Escherichia coli curA NADPH-dependent curcumin reductase

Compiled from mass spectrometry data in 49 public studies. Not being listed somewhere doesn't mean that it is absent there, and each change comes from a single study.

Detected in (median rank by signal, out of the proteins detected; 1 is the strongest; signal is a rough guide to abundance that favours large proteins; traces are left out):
- cultured cells (Escherichia coli with Escherichia phage hildybeyeler): no. 410 of 2400 (1 study)
- cultured cells (Escherichia coli with Piromyces finnis): no. 600 of 1600 (1 study)
- cultured cells: no. 740 of 1800 (42 studies, middle half 470 to 900)
- biofilm: no. 820 of 2100 (2 studies, 470 to 1200)
- adhered cells: no. 670 of 1000 (1 study)
- cultured cells (Escherichia coli with Escherichia virus T7): no. 1800 of 2700 (1 study)

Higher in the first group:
- ssrA deletion vs wild type, both with pMW118 vector [Escherichia coli BW25113 cultures carrying the pMW118 vector]: 1.6-fold (n=3)
- early stationary phase vs exponential phase [Escherichia coli K-12 DH5α cells grown in M9LB medium]: 1.8-fold (n=3)
- lon E240K suppressor vs rnpA49 parent, both at 30 C [Escherichia coli K-12 MG1655 cultures]: 1.3-fold (n=2)
- argR deletion vs wild type, both in glucose [Escherichia coli BW25113 cells grown in M9 minimal medium]: 1.7-fold (n=3)
- argR deletion vs wild type, both in glucose plus L-arginine [Escherichia coli BW25113 cells grown in M9 minimal medium]: 1.9-fold (n=3)
- argR deletion vs wild type, both in glucose plus casamino acids [Escherichia coli BW25113 cells grown in M9 minimal medium]: 2.4-fold (n=3)
- Resc4 expression vs natural metC expression [soluble fraction of E. coli delta metC cells grown in minimal medium to stationary phase]: 1.9-fold (n=3)

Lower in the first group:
- TMN vs water control [biofilms of Escherichia coli strain Ec223]: 1.7-fold (n=4)
- dnaKJ deletion vs wild type [Escherichia coli MG1655 cells grown in LB]: 2-fold (n=2)
- dnaKJ and lon deletion vs wild type [Escherichia coli MG1655 cells grown in LB]: 1.7-fold (n=2)
- periplasmic hGH production (DsbA signal peptide) vs empty vector [Escherichia coli W3110 Δrha cells carrying a rhamnose-inducible expression vector, grown in LB]: quantified only in empty vector (n=3)
- periplasmic hGH production (Hbp signal peptide) vs empty vector [Escherichia coli W3110 Δrha cells carrying a rhamnose-inducible expression vector, grown in LB]: quantified only in empty vector (n=3)
- periplasmic hGH production (OmpA signal peptide) vs empty vector [Escherichia coli W3110 Δrha cells carrying a rhamnose-inducible expression vector, grown in LB]: quantified only in empty vector (n=3)
- 90 min outgrowth vs stationary phase (0 min) [Escherichia coli K-12 cells growing in LB]: 4.1-fold (n=2)
- sdsR deletion vs wild type [Escherichia coli K-12 MG1655 cells grown in Gutnick minimal medium and nitrogen-starved for 24 h]: 1.4-fold (n=3)
- hfq deletion vs wild type [Escherichia coli K-12 MG1655 cells grown in Gutnick minimal medium and nitrogen-starved for 24 h]: 1.9-fold (n=3)
- tusA deletion vs wild type [Escherichia coli BW25113 cells grown anaerobically in LB with nitrate]: 1.9-fold (n=3)
- mnmA deletion vs wild type [Escherichia coli BW25113 cells grown anaerobically in LB with nitrate]: 1.7-fold (n=3)
- evolved K4Me2 vs K4e parental strain, during mevalonate production [engineered formatotrophic Escherichia coli K4 strains carrying the mevalonate pathway plasmid]: 2.2-fold (n=4)
- evolved K4Me1 vs K4e parental strain [engineered formatotrophic Escherichia coli K4 strains]: 1.9-fold (n=3)
- evolved K4Me2 vs K4e parental strain [engineered formatotrophic Escherichia coli K4 strains]: 2.1-fold (n=3)
- glucose plus casamino acids vs glucose only, wild type [Escherichia coli BW25113 cells grown in M9 minimal medium]: 3.4-fold (n=3)
- glucose plus casamino acids vs glucose only, argR deletion [Escherichia coli BW25113 cells grown in M9 minimal medium]: 2.2-fold (n=3)
- glucose plus casamino acids vs glucose only, strain LY177 [Escherichia coli cells grown in M9 minimal medium]: 3.6-fold (n=3)

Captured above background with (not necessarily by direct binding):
- Ap3A photoaffinity probe with UV vs beads only [streptavidin pull-downs from wild-type Escherichia coli cell lysate]: 7-fold (n=3)
- Ap4A photoaffinity probe with UV vs beads only [streptavidin pull-downs from wild-type Escherichia coli cell lysate]: 9.5-fold (n=3)
- Ap4A photoaffinity probe with UV vs without UV [streptavidin pull-downs from wild-type Escherichia coli cell lysate]: 9.7-fold (n=3)
- Resc4 pull-down vs column without bait [soluble lysate of Escherichia coli on Ni-NTA columns]: quantified only in Resc4 bait (n=2)